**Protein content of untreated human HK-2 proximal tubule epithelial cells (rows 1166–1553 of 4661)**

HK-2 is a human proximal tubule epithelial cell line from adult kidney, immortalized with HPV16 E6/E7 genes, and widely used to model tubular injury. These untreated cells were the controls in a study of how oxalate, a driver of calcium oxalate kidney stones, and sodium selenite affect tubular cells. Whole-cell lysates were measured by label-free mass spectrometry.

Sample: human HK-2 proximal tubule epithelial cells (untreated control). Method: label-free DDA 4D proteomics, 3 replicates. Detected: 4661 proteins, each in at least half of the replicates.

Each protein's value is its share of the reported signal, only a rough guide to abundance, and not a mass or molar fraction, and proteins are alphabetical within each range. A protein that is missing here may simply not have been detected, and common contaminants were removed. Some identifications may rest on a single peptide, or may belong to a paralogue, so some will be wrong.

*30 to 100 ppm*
ABHD12 (Lysophosphatidylserine lipase ABHD12) [Q8N2K0]; ACBD3 (Golgi resident protein GCP60) [Q9H3P7]; ACIN1 (Apoptotic chromatin condensation inducer in the nucleus) [Q9UKV3]; ACTN3 (Alpha-actinin-3) [Q08043]; ACTR1A (Alpha-centractin) [P61163]; ADAM10 (Disintegrin and metalloproteinase domain-containing protein 10) [O14672]; ADH5 (Alcohol dehydrogenase class-3) [P11766]; ADRM1 (Proteasomal ubiquitin receptor ADRM1) [Q16186]; AHCY (Adenosylhomocysteinase) [P23526]; AK1 (Adenylate kinase isoenzyme 1) [P00568]; AKR1A1 (Aldo-keto reductase family 1 member A1) [P14550]; ALDH4A1 (Delta-1-pyrroline-5-carboxylate dehydrogenase, mitochondrial) [P30038]; ALDH9A1 (4-trimethylaminobutyraldehyde dehydrogenase) [P49189]; ANXA11 (Annexin A11) [P50995]; AP1B1 (AP-1 complex subunit beta-1) [Q10567]; APRT (Adenine phosphoribosyltransferase) [P07741]; ARCN1 (Coatomer subunit delta) [P48444]; ARL1 (ADP-ribosylation factor-like protein 1) [P40616]; ARMC10 (Armadillo repeat-containing protein 10) [Q8N2F6]; ARMT1 (Damage-control phosphatase ARMT1) [Q9H993]; ARPC1A (Actin-related protein 2/3 complex subunit 1A) [Q92747]; ASPH (Aspartyl/asparaginyl beta-hydroxylase) [Q12797]; ATOX1 (Copper transport protein ATOX1) [O00244]; ATP1A3 (Sodium/potassium-transporting ATPase subunit alpha-3) [P13637]; ATP2A1 (Sarcoplasmic/endoplasmic reticulum calcium ATPase 1) [O14983]; ATP2A3 (Sarcoplasmic/endoplasmic reticulum calcium ATPase 3) [Q93084]; ATP2B4 (Plasma membrane calcium-transporting ATPase 4) [P23634]; ATP5F1C (ATP synthase F(1) complex subunit gamma, mitochondrial) [P36542]; ATP6V1B2 (V-type proton ATPase subunit B, brain isoform) [P21281]; ATP6V1E1 (V-type proton ATPase subunit E 1) [P36543].
ATP6V1F (V-type proton ATPase subunit F) [Q16864]; BAX (Apoptosis regulator BAX) [Q07812]; BOP1 (Ribosome biogenesis protein BOP1) [Q14137]; BPNT2 (Golgi-resident adenosine 3',5'-bisphosphate 3'-phosphatase) [Q9NX62]; C12orf75 (chromosome 12 open reading frame 75) [387882]; CA13 (Carbonic anhydrase 13) [Q8N1Q1]; CA2 (Carbonic anhydrase 2) [P00918]; CASK (Peripheral plasma membrane protein CASK) [O14936]; CCAR1 (Cell division cycle and apoptosis regulator protein 1) [Q8IX12]; CCNY (Cyclin-Y) [Q8ND76]; CD2AP (CD2-associated protein) [Q9Y5K6]; CD40 (Tumor necrosis factor receptor superfamily member 5) [P25942]; CD46 (Membrane cofactor protein) [P15529]; CD47 (Leukocyte surface antigen CD47) [Q08722]; CD63 (CD63 antigen) [P08962]; CDC20 (Cell division cycle protein 20 homolog) [Q12834]; CDH2 (Cadherin-2) [P19022]; CELF1 (CUGBP Elav-like family member 1) [Q92879]; CEP55 (Centrosomal protein of 55 kDa) [Q53EZ4]; CERS2 (Ceramide synthase 2) [Q96G23]; CHERP (Calcium homeostasis endoplasmic reticulum protein) [Q8IWX8]; CHTOP (Chromatin target of PRMT1 protein) [Q9Y3Y2]; CLNS1A (Methylosome subunit pICln) [P54105]; CLPP (ATP-dependent Clp protease proteolytic subunit, mitochondrial) [Q16740]; CLTA (Clathrin light chain A) [P09496]; CMPK1 (UMP-CMP kinase) [P30085]; CNP (2',3'-cyclic-nucleotide 3'-phosphodiesterase) [P09543]; CNPY3 (Protein canopy homolog 3) [Q9BT09]; COLGALT1 (Procollagen galactosyltransferase 1) [Q8NBJ5]; COPA (Coatomer subunit alpha) [P53621].
COPB1 (Coatomer subunit beta) [P53618]; COPB2 (Coatomer subunit beta') [P35606]; COPG1 (Coatomer subunit gamma-1) [Q9Y678]; COPZ1 (Coatomer subunit zeta-1) [P61923]; CORO1B (Coronin-1B) [Q9BR76]; CPM (Carboxypeptidase M) [P14384]; CPSF4 (Cleavage and polyadenylation specificity factor subunit 4) [O95639]; CPT1A (Carnitine O-palmitoyltransferase 1, liver isoform) [P50416]; CRIP2 (Cysteine-rich protein 2) [P52943]; CRTAP (Cartilage-associated protein) [O75718]; CSNK2A2 (Casein kinase II subunit alpha') [P19784]; CSNK2A3 (Casein kinase II subunit alpha 3) [Q8NEV1]; CTNNB1 (Catenin beta-1) [P35222]; CTNND1 (Catenin delta-1) [O60716]; CTSS (Cathepsin S) [P25774]; CTTN (Src substrate cortactin) [Q14247]; CYB5R1 (NADH-cytochrome b5 reductase 1) [Q9UHQ9]; DAP3 (Small ribosomal subunit protein mS29) [P51398]; DARS2 (Aspartate--tRNA ligase, mitochondrial) [Q6PI48]; DCBLD2 (Discoidin, CUB and LCCL domain-containing protein 2) [Q96PD2]; DCTN1 (Dynactin subunit 1) [Q14203]; DDX23 (Probable ATP-dependent RNA helicase DDX23) [Q9BUQ8]; DDX42 (ATP-dependent RNA helicase DDX42) [Q86XP3]; DDX47 (Probable ATP-dependent RNA helicase DDX47) [Q9H0S4]; DDX6 (Probable ATP-dependent RNA helicase DDX6) [P26196]; DHCR7 (7-dehydrocholesterol reductase) [Q9UBM7]; DNAJB1 (DnaJ homolog subfamily B member 1) [P25685]; DPM1 (Dolichol-phosphate mannosyltransferase subunit 1) [O60762]; DUT (Deoxyuridine 5'-triphosphate nucleotidohydrolase, mitochondrial) [P33316]; DYNC1H1 (Cytoplasmic dynein 1 heavy chain 1) [Q14204].
EDF1 (Endothelial differentiation-related factor 1) [O60869]; EIF3CL (Eukaryotic translation initiation factor 3 subunit C-like protein) [B5ME19]; EIF3D (Eukaryotic translation initiation factor 3 subunit D) [O15371]; EIF3E (Eukaryotic translation initiation factor 3 subunit E) [P60228]; EIF3L (Eukaryotic translation initiation factor 3 subunit L) [Q9Y262]; EIF4B (Eukaryotic translation initiation factor 4B) [P23588]; EIF4G1 (Eukaryotic translation initiation factor 4 gamma 1) [Q04637]; EIF4H (Eukaryotic translation initiation factor 4H) [Q15056]; EMC1 (ER membrane protein complex subunit 1) [Q8N766]; EMC7 (Endoplasmic reticulum membrane protein complex subunit 7) [Q9NPA0]; ENAH (Protein enabled homolog) [Q8N8S7]; ENY2 (Transcription and mRNA export factor ENY2) [Q9NPA8]; EPDR1 (Mammalian ependymin-related protein 1) [Q9UM22]; EPHB2 (Ephrin type-B receptor 2) [P29323]; ERAP1 (Endoplasmic reticulum aminopeptidase 1) [Q9NZ08]; ERGIC1 (Endoplasmic reticulum-Golgi intermediate compartment protein 1) [Q969X5]; ERLIN1 (Erlin-1) [O75477]; ESYT2 (Extended synaptotagmin-2) [A0FGR8]; EXOSC4 (Exosome complex component RRP41) [Q9NPD3]; F11R (Junctional adhesion molecule A) [Q9Y624]; FAM50A (Protein FAM50A) [Q14320]; FAM98B (Protein FAM98B) [Q52LJ0]; FAU (Ubiquitin-like FUBI-ribosomal protein eS30 fusion protein) [P62861]; FDPS (Farnesyl pyrophosphate synthase) [P14324]; FEN1 (Flap endonuclease 1) [P39748]; FGFR1OP2 (FGFR1 oncogene partner 2) [Q9NVK5]; FKBP9 (Peptidyl-prolyl cis-trans isomerase FKBP9) [O95302]; FLNC (Filamin-C) [Q14315]; GALNT2 (Polypeptide N-acetylgalactosaminyltransferase 2) [Q10471]; GAR1 (H/ACA ribonucleoprotein complex subunit 1) [Q9NY12].
GARS1 (Glycine--tRNA ligase) [P41250]; GCHFR (GTP cyclohydrolase 1 feedback regulatory protein) [P30047]; GDI1 (Rab GDP dissociation inhibitor alpha) [P31150]; GET3 (ATPase GET3) [O43681]; GGTLC2 (Glutathione hydrolase light chain 2) [Q14390]; GNAI1 (Guanine nucleotide-binding protein G(i) subunit alpha-1) [P63096]; GNG5 (Guanine nucleotide-binding protein G(I)/G(S)/G(O) subunit gamma-5) [P63218]; GNL3 (Guanine nucleotide-binding protein-like 3) [Q9BVP2]; GORASP2 (Golgi reassembly-stacking protein 2) [Q9H8Y8]; GPC4 (Glypican-4) [O75487]; GPD2 (Glycerol-3-phosphate dehydrogenase, mitochondrial) [P43304]; GPR143 (G-protein coupled receptor 143) [P51810]; GPT2 (Alanine aminotransferase 2) [Q8TD30]; GRHPR (Glyoxylate reductase/hydroxypyruvate reductase) [Q9UBQ7]; GSPT1 (Eukaryotic peptide chain release factor GTP-binding subunit ERF3A) [P15170]; GTF3C5 (General transcription factor 3C polypeptide 5) [Q9Y5Q8]; GUK1 (Guanylate kinase) [Q16774]; HDAC1 (Histone deacetylase 1) [Q13547]; HDAC2 (Histone deacetylase 2) [Q92769]; HINT3 (Adenosine 5'-monophosphoramidase HINT3) [Q9NQE9]; HLA-C (HLA class I histocompatibility antigen, C alpha chain) [P10321]; HMOX2 (Heme oxygenase 2) [P30519]; HNF1B (Hepatocyte nuclear factor 1-beta) [P35680]; HNRNPUL1 (Heterogeneous nuclear ribonucleoprotein U-like protein 1) [Q9BUJ2]; HPRT1 (Hypoxanthine-guanine phosphoribosyltransferase) [P00492]; HRAS (GTPase HRas) [P01112]; HSBP1 (Heat shock factor-binding protein 1) [O75506]; HSPA6 (Heat shock 70 kDa protein 6) [P17066]; HYPK (Huntingtin-interacting protein K) [Q9NX55]; IDH3A (Isocitrate dehydrogenase [NAD] subunit alpha, mitochondrial) [P50213].
IDH3B (Isocitrate dehydrogenase [NAD] subunit beta, mitochondrial) [O43837]; IER3IP1 (Immediate early response 3-interacting protein 1) [Q9Y5U9]; IFT25 (Intraflagellar transport protein 25 homolog) [Q9Y547]; IGF2BP1 (Insulin-like growth factor 2 mRNA-binding protein 1) [Q9NZI8]; IGF2BP3 (Insulin-like growth factor 2 mRNA-binding protein 3) [O00425]; IGFBP7 (Insulin-like growth factor-binding protein 7) [Q16270]; IMP3 (U3 small nucleolar ribonucleoprotein protein IMP3) [Q9NV31]; IPO7 (Importin-7) [O95373]; ISY1 (Pre-mRNA-splicing factor ISY1 homolog) [Q9ULR0]; ISY1-RAB43 (ISY1-RAB43 readthrough) [100534599]; ITGA3 (Integrin alpha-3) [P26006]; JPT1 (Jupiter microtubule associated homolog 1) [Q9UK76]; JUP (Junction plakoglobin) [P14923]; KDELR1 (ER lumen protein-retaining receptor 1) [P24390]; KIRREL1 (Kin of IRRE-like protein 1) [Q96J84]; L1CAM (Neural cell adhesion molecule L1) [P32004]; LAMC1 (Laminin subunit gamma-1) [P11047]; LAMTOR1 (Ragulator complex protein LAMTOR1) [Q6IAA8]; LAMTOR4 (Ragulator complex protein LAMTOR4) [Q0VGL1]; LAP3 (Cytosol aminopeptidase) [P28838]; LARS1 (Leucine--tRNA ligase, cytoplasmic) [Q9P2J5]; LEMD2 (LEM domain-containing protein 2) [Q8NC56]; LIMA1 (LIM domain and actin-binding protein 1) [Q9UHB6]; LIN7C (Protein lin-7 homolog C) [Q9NUP9]; LPP (Lipoma-preferred partner) [Q93052]; LSS (Lanosterol synthase) [P48449]; LYPLA1 (Acyl-protein thioesterase 1) [O75608]; LYPLA2 (Acyl-protein thioesterase 2) [O95372]; MAP2K2 (Dual specificity mitogen-activated protein kinase kinase 2) [P36507]; MAP4 (Microtubule-associated protein 4) [P27816].
MAPK1 (Mitogen-activated protein kinase 1) [P28482]; MAT2A (S-adenosylmethionine synthase isoform type-2) [P31153]; MCTS1 (Malignant T-cell-amplified sequence 1) [Q9ULC4]; MELTF (Melanotransferrin) [P08582]; METAP1 (Methionine aminopeptidase 1) [P53582]; MFAP1 (Microfibrillar-associated protein 1) [P55081]; MGST2 (Microsomal glutathione S-transferase 2) [Q99735]; MISP (Mitotic interactor and substrate of PLK1) [Q8IVT2]; MLEC (Malectin) [Q14165]; MOGS (Mannosyl-oligosaccharide glucosidase) [Q13724]; MPDU1 (Mannose-P-dolichol utilization defect 1 protein) [O75352]; MRPL11 (Large ribosomal subunit protein uL11m) [Q9Y3B7]; MRPL2 (Large ribosomal subunit protein uL2m) [Q5T653]; MRPL28 (Large ribosomal subunit protein bL28m) [Q13084]; MRPL38 (Large ribosomal subunit protein mL38) [Q96DV4]; MRPL39 (Large ribosomal subunit protein mL39) [Q9NYK5]; MRPL44 (Large ribosomal subunit protein mL44) [Q9H9J2]; MRPL57 (Large ribosomal subunit protein mL63) [Q9BQC6]; MRPS18B (Small ribosomal subunit protein mS40) [Q9Y676]; MRPS27 (Small ribosomal subunit protein mS27) [Q92552]; MRPS30 (Large ribosomal subunit protein mL65) [Q9NP92]; MRPS33 (Small ribosomal subunit protein mS33) [Q9Y291]; MRPS35 (Small ribosomal subunit protein mS35) [P82673]; MRPS36 (mitochondrial ribosomal protein S36) [92259]; MRRF (Ribosome-recycling factor, mitochondrial) [Q96E11]; MT2A (Metallothionein-2) [P02795]; MTCH1 (Mitochondrial carrier homolog 1) [Q9NZJ7]; MTX2 (Metaxin-2) [O75431]; MVP (Major vault protein) [Q14764]; NAA10 (N-alpha-acetyltransferase 10) [P41227].
NANS (N-acetylneuraminate-9-phosphate synthase) [Q9NR45]; NAXE (NAD(P)H-hydrate epimerase) [Q8NCW5]; NCLN (BOS complex subunit NCLN) [Q969V3]; NCOA5 (Nuclear receptor coactivator 5) [Q9HCD5]; NDRG1 (Protein NDRG1) [Q92597]; NDUFA2 (NADH dehydrogenase [ubiquinone] 1 alpha subcomplex subunit 2) [O43678]; NDUFA6 (NADH dehydrogenase [ubiquinone] 1 alpha subcomplex subunit 6) [P56556]; NDUFA7 (NADH dehydrogenase [ubiquinone] 1 alpha subcomplex subunit 7) [O95182]; NDUFAF4 (NADH dehydrogenase [ubiquinone] 1 alpha subcomplex assembly factor 4) [Q9P032]; NDUFS2 (NADH dehydrogenase [ubiquinone] iron-sulfur protein 2, mitochondrial) [O75306]; NDUFS4 (NADH dehydrogenase [ubiquinone] iron-sulfur protein 4, mitochondrial) [O43181]; NDUFV1 (NADH dehydrogenase [ubiquinone] flavoprotein 1, mitochondrial) [P49821]; NEFL (Neurofilament light polypeptide) [P07196]; NEFM (Neurofilament medium polypeptide) [P07197]; NEXN (Nexilin) [Q0ZGT2]; NFYB (Nuclear transcription factor Y subunit beta) [P25208]; NIBAN2 (Protein Niban 2) [Q96TA1]; NIP7 (60S ribosome subunit biogenesis protein NIP7 homolog) [Q9Y221]; NOLC1 (Nucleolar and coiled-body phosphoprotein 1) [Q14978]; NOP53 (Ribosome biogenesis protein NOP53) [Q9NZM5]; NPM3 (Nucleoplasmin-3) [O75607]; NRAS (GTPase NRas) [P01111]; NSFL1C (NSFL1 cofactor p47) [Q9UNZ2]; NUP133 (Nuclear pore complex protein Nup133) [Q8WUM0]; NUP153 (Nuclear pore complex protein Nup153) [P49790]; NUP93 (Nuclear pore complex protein Nup93) [Q8N1F7]; NUP98 (Nuclear pore complex protein Nup98-Nup96) [P52948]; OLA1 (Obg-like ATPase 1) [Q9NTK5]; ORMDL3 (ORM1-like protein 3) [Q8N138]; OTUB1 (Ubiquitin thioesterase OTUB1) [Q96FW1].
OXCT1 (Succinyl-CoA:3-ketoacid coenzyme A transferase 1, mitochondrial) [P55809]; PABPC4 (Polyadenylate-binding protein 4) [Q13310]; PACSIN2 (Protein kinase C and casein kinase substrate in neurons protein 2) [Q9UNF0]; PAFAH1B2 (Platelet-activating factor acetylhydrolase IB subunit alpha2) [P68402]; PCBD1 (Pterin-4-alpha-carbinolamine dehydratase) [P61457]; PCK2 (Phosphoenolpyruvate carboxykinase [GTP], mitochondrial) [Q16822]; PCMT1 (Protein-L-isoaspartate(D-aspartate) O-methyltransferase) [P22061]; PCYOX1 (Prenylcysteine oxidase 1) [Q9UHG3]; PDCD5 (Programmed cell death protein 5) [O14737]; PDCD6IP (Programmed cell death 6-interacting protein) [Q8WUM4]; PDIA5 (Protein disulfide-isomerase A5) [Q14554]; PDLIM7 (PDZ and LIM domain protein 7) [Q9NR12]; PDPR (Pyruvate dehydrogenase phosphatase regulatory subunit, mitochondrial) [Q8NCN5]; PDXDC1 (Pyridoxal-dependent decarboxylase domain-containing protein 1) [Q6P996]; PGAM2 (Phosphoglycerate mutase 2) [P15259]; PHLDB2 (Pleckstrin homology-like domain family B member 2) [Q86SQ0]; PIGS (GPI-anchor transamidase component PIGS) [Q96S52]; PLOD1 (Procollagen-lysine,2-oxoglutarate 5-dioxygenase 1) [Q02809]; PLOD3 (Multifunctional procollagen lysine hydroxylase and glycosyltransferase LH3) [O60568]; PLP2 (Proteolipid protein 2) [Q04941]; PLRG1 (Pleiotropic regulator 1) [O43660]; PMPCA (Mitochondrial-processing peptidase subunit alpha) [Q10713]; POFUT1 (GDP-fucose protein O-fucosyltransferase 1) [Q9H488]; POGLUT2 (Protein O-glucosyltransferase 2) [Q6UW63]; POLDIP2 (Polymerase delta-interacting protein 2) [Q9Y2S7]; POLDIP3 (Polymerase delta-interacting protein 3) [Q9BY77]; POLR1D (RNA polymerase I and III subunit D) [51082]; POTEI (POTE ankyrin domain family member I) [P0CG38]; POTEJ (POTE ankyrin domain family member J) [P0CG39]; PPIE (Peptidyl-prolyl cis-trans isomerase E) [Q9UNP9].
PPM1G (Protein phosphatase 1G) [O15355]; PPP1R8 (Nuclear inhibitor of protein phosphatase 1) [Q12972]; PPP2CA (Serine/threonine-protein phosphatase 2A catalytic subunit alpha isoform) [P67775]; PPP2CB (Serine/threonine-protein phosphatase 2A catalytic subunit beta isoform) [P62714]; PRPF4 (U4/U6 small nuclear ribonucleoprotein Prp4) [O43172]; PRPF40A (Pre-mRNA-processing factor 40 homolog A) [O75400]; PSAT1 (Phosphoserine aminotransferase) [Q9Y617]; PSMA4 (Proteasome subunit alpha type-4) [P25789]; PSMA8 (Proteasome subunit alpha-type 8) [Q8TAA3]; PSMB8 (Proteasome subunit beta type-8) [P28062]; PSMD13 (26S proteasome non-ATPase regulatory subunit 13) [Q9UNM6]; PSMD14 (26S proteasome non-ATPase regulatory subunit 14) [O00487]; PSMD3 (26S proteasome non-ATPase regulatory subunit 3) [O43242]; PSME2 (Proteasome activator complex subunit 2) [Q9UL46]; PTGES2 (Prostaglandin E synthase 2) [Q9H7Z7]; PYCR2 (Pyrroline-5-carboxylate reductase 2) [Q96C36]; QDPR (Dihydropteridine reductase) [P09417]; QKI (KH domain-containing RNA-binding protein QKI) [Q96PU8]; QPRT (Nicotinate-nucleotide pyrophosphorylase [carboxylating]) [Q15274]; RAB10 (Ras-related protein Rab-10) [P61026]; RAB13 (Ras-related protein Rab-13) [P51153]; RAB18 (Ras-related protein Rab-18) [Q9NP72]; RAB23 (Ras-related protein Rab-23) [Q9ULC3]; RAB35 (Ras-related protein Rab-35) [Q15286]; RAB6B (Ras-related protein Rab-6B) [Q9NRW1]; RABAC1 (Prenylated Rab acceptor protein 1) [Q9UI14]; RAC2 (Ras-related C3 botulinum toxin substrate 2) [P15153]; RAD21 (Double-strand-break repair protein rad21 homolog) [O60216]; RAI14 (Ankycorbin) [Q9P0K7]; RALB (Ras-related protein Ral-B) [P11234].
RBM14-RBM4 (RBM14-RBM4 readthrough) [100526737]; RBM22 (Pre-mRNA-splicing factor RBM22) [Q9NW64]; RBM4 (RNA-binding protein 4) [Q9BWF3]; RBMXL1 (RNA binding motif protein, X-linked-like-1) [Q96E39]; RBX1 (E3 ubiquitin-protein ligase RBX1) [P62877]; RCN2 (Reticulocalbin-2) [Q14257]; RECQL (ATP-dependent DNA helicase Q1) [P46063]; RHOG (Rho-related GTP-binding protein RhoG) [P84095]; RNMT (mRNA cap guanine-N(7) methyltransferase) [O43148]; RP2 (Protein XRP2) [O75695]; RPF2 (Ribosome production factor 2 homolog) [Q9H7B2]; RPL37A (Large ribosomal subunit protein eL43) [P61513]; RRM1 (Ribonucleoside-diphosphate reductase large subunit) [P23921]; RSL24D1 (Probable ribosome biogenesis protein RLP24) [Q9UHA3]; RSU1 (Ras suppressor protein 1) [Q15404]; RTF1 (RNA polymerase-associated protein RTF1 homolog) [Q92541]; SAFB (Scaffold attachment factor B1) [Q15424]; SAFB2 (Scaffold attachment factor B2) [Q14151]; SCML2 (Sex comb on midleg-like protein 2) [Q9UQR0]; SDF2L1 (Stromal cell-derived factor 2-like protein 1) [Q9HCN8]; SDF4 (45 kDa calcium-binding protein) [Q9BRK5]; SEC11A (Signal peptidase complex catalytic subunit SEC11A) [P67812]; SEC63 (Translocation protein SEC63 homolog) [Q9UGP8]; SELENOF (Selenoprotein F) [O60613]; SEPTIN11 (Septin-11) [Q9NVA2]; SEPTIN8 (Septin-8) [Q92599]; SFXN1 (Sideroflexin-1) [Q9H9B4]; SH3BGRL (Adapter SH3BGRL) [O75368]; SLC25A12 (Electrogenic aspartate/glutamate antiporter SLC25A12, mitochondrial) [O75746]; SLC25A22 (Mitochondrial glutamate carrier 1) [Q9H936].
SLC25A24 (Mitochondrial adenyl nucleotide antiporter SLC25A24) [Q6NUK1]; SLC29A1 (Equilibrative nucleoside transporter 1) [Q99808]; SLC39A14 (Metal cation symporter ZIP14) [Q15043]; SMARCC2 (SWI/SNF complex subunit SMARCC2) [Q8TAQ2]; SMC2 (Structural maintenance of chromosomes protein 2) [O95347]; SMS (Spermine synthase) [P52788]; SNAP23 (Synaptosomal-associated protein 23) [O00161]; SNCA (Alpha-synuclein) [P37840]; SNRPA1 (U2 small nuclear ribonucleoprotein A') [P09661]; SNRPC (U1 small nuclear ribonucleoprotein C) [P09234]; SNTB1 (Beta-1-syntrophin) [Q13884]; SNX3 (Sorting nexin-3) [O60493]; SPARC (SPARC) [P09486]; SPTLC1 (Serine palmitoyltransferase 1) [O15269]; SQSTM1 (Sequestosome-1) [Q13501]; SRPRA (Signal recognition particle receptor subunit alpha) [P08240]; SRRM2 (Serine/arginine repetitive matrix protein 2) [Q9UQ35]; SRRT (Serrate RNA effector molecule homolog) [Q9BXP5]; STAU1 (Double-stranded RNA-binding protein Staufen homolog 1) [O95793]; STX6 (Syntaxin-6) [O43752]; SUCLA2 (Succinate--CoA ligase [ADP-forming] subunit beta, mitochondrial) [Q9P2R7]; SVIL (Supervillin) [O95425]; TBCA (Tubulin-specific chaperone A) [O75347]; TBRG4 (FAST kinase domain-containing protein 4) [Q969Z0]; TFG (Protein TFG) [Q92734]; THBS1 (Thrombospondin-1) [P07996]; THOC6 (THO complex subunit 6) [Q86W42]; TIMM17A (Mitochondrial import inner membrane translocase subunit Tim17-A) [Q99595]; TIMM44 (Mitochondrial import inner membrane translocase subunit TIM44) [O43615]; TM9SF2 (Transmembrane 9 superfamily member 2) [Q99805].
TMBIM6 (Bax inhibitor 1) [P55061]; TMED4 (Transmembrane emp24 domain-containing protein 4) [Q7Z7H5]; TMED7 (Transmembrane emp24 domain-containing protein 7) [Q9Y3B3]; TMEM165 (Putative divalent cation/proton antiporter TMEM165) [Q9HC07]; TMEM245 (Transmembrane protein 245) [Q9H330]; TMUB2 (Transmembrane and ubiquitin-like domain-containing protein 2) [Q71RG4]; TMX3 (Protein disulfide-isomerase TMX3) [Q96JJ7]; TOMM5 (Mitochondrial import receptor subunit TOM5 homolog) [Q8N4H5]; TOP1 (DNA topoisomerase 1) [P11387]; TOR1B (Torsin-1B) [O14657]; TPST2 (Protein-tyrosine sulfotransferase 2) [O60704]; TRIR (Telomerase RNA component interacting RNase) [Q9BQ61]; TST (Thiosulfate sulfurtransferase) [Q16762]; U2AF1L4 (Splicing factor U2AF 26 kDa subunit) [Q8WU68]; UBE2C (Ubiquitin-conjugating enzyme E2 C) [O00762]; UBE2G2 (Ubiquitin-conjugating enzyme E2 G2) [P60604]; UBE2K (Ubiquitin-conjugating enzyme E2 K) [P61086]; UBQLN2 (Ubiquilin-2) [Q9UHD9]; UBXN4 (UBX domain-containing protein 4) [Q92575]; UGP2 (UTP--glucose-1-phosphate uridylyltransferase) [Q16851]; USO1 (General vesicular transport factor p115) [O60763]; USP39 (Ubiquitin carboxyl-terminal hydrolase 39) [Q53GS9]; VAMP7 (Vesicle-associated membrane protein 7) [P51809]; VARS1 (Valine--tRNA ligase) [P26640]; VPS26A (Vacuolar protein sorting-associated protein 26A) [O75436]; WDFY1 (WD repeat and FYVE domain-containing protein 1) [Q8IWB7]; YARS1 (Tyrosine--tRNA ligase, cytoplasmic) [P54577]; YES1 (Tyrosine-protein kinase Yes) [P07947].